## Proximity partners of the disease mutant SCAPER ΔE620 versus wild-type SCAPER in human HEK293 cells

SCAPER bridges the tubulin-specific ribosome factor TTC5 to the CCR4-NOT deadenylase, which shortens tubulin mRNA poly(A) tails during autoregulation. Deletion of glutamate 620 is a SCAPER mutation found in patients with intellectual disability and retinitis pigmentosa. TurboID fusions of wild-type or ΔE620 SCAPER were expressed in SCAPER-knockout HEK293 cells, treated with combretastatin A4 to induce autoregulation, labelled with biotin and captured on streptavidin.

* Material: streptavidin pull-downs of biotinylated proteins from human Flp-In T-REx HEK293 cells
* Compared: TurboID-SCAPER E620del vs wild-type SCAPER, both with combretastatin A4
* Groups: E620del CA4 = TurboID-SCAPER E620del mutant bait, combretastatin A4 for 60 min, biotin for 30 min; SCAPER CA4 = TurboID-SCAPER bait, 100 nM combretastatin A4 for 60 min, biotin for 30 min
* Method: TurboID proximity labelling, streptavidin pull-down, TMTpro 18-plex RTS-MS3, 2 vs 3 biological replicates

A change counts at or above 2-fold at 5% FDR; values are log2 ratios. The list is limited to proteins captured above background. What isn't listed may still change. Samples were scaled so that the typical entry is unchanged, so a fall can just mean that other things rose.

Of 1137 proteins tested, 1 was higher and 6 lower in “E620del CA4” than in “SCAPER CA4”.

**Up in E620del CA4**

| gene | accession | protein name | log2 fold change |
| --- | --- | --- | --- |
| SERBP1 | Q8NC51 | SERPINE1 mRNA-binding protein 1 | +1.3 |

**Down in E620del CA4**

| gene | accession | description | log2 fold change |
| --- | --- | --- | --- |
| TOB2 | Q14106 | Protein Tob2 | -2.4 |
| CNOT1 | A5YKK6 | CCR4-NOT transcription complex subunit 1 | -2.0 |
| CNOT8 | Q9UFF9 | CCR4-NOT transcription complex subunit 8 | -1.9 |
| CCNB2 | O95067 | G2/mitotic-specific cyclin-B2 | -1.2 |
| CLIP1 | P30622 | CAP-Gly domain-containing linker protein 1 | -1.2 |
| TUBA1B | P68363 | Tubulin alpha-1B chain | -1.1 |

The mutant labels less of the CCR4-NOT subunits CNOT1 and CNOT8 and the associated TOB2, consistent with a failure to engage the deadenylase. Alpha-tubulin and CLIP1 are also lower.